protein phosphatase methylesterase (At4g10050) in Arabidopsis thaliana [AT4G10050]

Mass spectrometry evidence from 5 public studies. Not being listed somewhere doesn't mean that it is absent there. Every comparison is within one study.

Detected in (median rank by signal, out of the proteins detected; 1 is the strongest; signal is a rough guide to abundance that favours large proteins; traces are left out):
* root	#1900 of 7100 (2 studies, 1700 to 2200)
* leaf epidermis	#2000 of 3700 (1 study)

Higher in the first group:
* Arabidopsis thaliana Col-0 plants; nitrogen starvation vs control with nitrogen: 1.5-fold (n=4)
* Arabidopsis thaliana plants; nitrogen starvation vs control with nitrogen, in atg5 knockout: 1.5-fold (n=4)
* Arabidopsis thaliana plants; nitrogen starvation vs control with nitrogen, in atg7 knockout: 1.6-fold (n=4)

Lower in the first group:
* whole seedlings of Arabidopsis thaliana Col-0 grown 3 days in the dark; 24 h white light vs 0 h (etiolated): 2.3-fold (n=3)
* whole seedlings of Arabidopsis thaliana Col-0 grown 3 days in the dark; 48 h white light vs 0 h (etiolated): 3.4-fold (n=3)
* whole seedlings of Arabidopsis thaliana Col-0 grown 3 days in the dark; 72 h white light vs 0 h (etiolated): 3.7-fold (n=3)
* whole seedlings of Arabidopsis thaliana Col-0 grown 3 days in the dark; 96 h white light vs 0 h (etiolated): 4.4-fold (n=3)
* Arabidopsis thaliana plants; carbon starvation vs control with carbon, in atg5 knockout: 1.8-fold (n=4)